**CCR10 (C-C chemokine receptor type 10), Homo sapiens**

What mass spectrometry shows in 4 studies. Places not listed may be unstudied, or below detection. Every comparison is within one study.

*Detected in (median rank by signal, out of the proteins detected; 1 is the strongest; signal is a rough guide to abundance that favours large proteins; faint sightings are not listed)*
• AMO-1 cells — #2300 of 5300 (1 study)
• MM.1S cells — #3400 of 5400 (1 study)

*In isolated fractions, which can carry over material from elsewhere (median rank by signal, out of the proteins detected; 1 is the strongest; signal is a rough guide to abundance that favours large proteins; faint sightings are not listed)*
• L363 cells, cell surface — #340 of 3000 (1 study)
• AMO-1 cells, cell surface — #380 of 2600 (3 studies, 280 to 720)
• MM.1S cells, cell surface — #480 of 2900 (1 study)

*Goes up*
• EBV infection (4 days) vs uninfected [primary B cells isolated from human peripheral blood and cultured]: 2.4-fold (n=3)
• EBV infection (7 days) vs uninfected [primary B cells isolated from human peripheral blood and cultured]: 3.2-fold (n=3)
• EBV infection (14 days) vs uninfected [primary B cells isolated from human peripheral blood and cultured]: 5.4-fold (n=3)
• EBV infection (28 days) vs uninfected [primary B cells isolated from human peripheral blood and cultured]: 7.5-fold (n=3)

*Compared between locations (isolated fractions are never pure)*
• RS4;11 B-ALL cells vs EBV B lymphoblastoid cells [Homo sapiens cell surface]: quantified only in EBV B cells (n=3)